MAOB, Amine oxidase, Macaca mulatta

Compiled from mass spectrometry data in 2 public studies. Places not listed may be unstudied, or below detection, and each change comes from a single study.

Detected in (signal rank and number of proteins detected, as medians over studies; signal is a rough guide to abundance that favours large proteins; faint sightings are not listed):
* liver: #100 of 4900 (1 study)
* kidney: #140 of 5900 (1 study)
* hypothalamus: #150 of 6100 (1 study)
* ovary: #160 of 4400 (1 study)
* fallopian tube: #210 of 6400 (1 study)
* uterus: #230 of 4800 (1 study)
* hippocampus: #250 of 5800 (1 study)
* pancreas: #270 of 5300 (1 study)
* stomach: #350 of 6600 (1 study)
* frontal pole: #340 of 6000 (1 study)
* duodenum: #350 of 5900 (1 study)
* pituitary gland: #390 of 7200 (1 study)
* superior temporal gyrus: #370 of 6000 (1 study)
* entorhinal cortex: #190 of 1300 (1 study)
* supramarginal gyrus: #430 of 6200 (1 study)
* ileocecum: #460 of 5300 (1 study)
* adrenal gland: #600 of 7100 (1 study)
* primary visual cortex: #260 of 1200 (1 study)
* dorsolateral prefrontal cortex: #250 of 1100 (1 study)
* thyroid gland: #640 of 5000 (1 study)
* lung: #720 of 6200 (1 study)
* cecum: #780 of 6500 (1 study)
* femoral vein: #660 of 3300 (1 study)
* femoral artery: #830 of 3500 (1 study)
* aortic arch: #1200 of 4800 (1 study)
* carotid artery: #1200 of 4500 (1 study)
* thymus: #1500 of 6800 (1 study)
* spleen: #1700 of 6400 (1 study)
* heart: #1200 of 3300 (1 study)
* skeletal muscle: #960 of 2000 (1 study)
* skin of back: #2500 of 5300 (1 study)
* facial skin: #2200 of 3400 (1 study)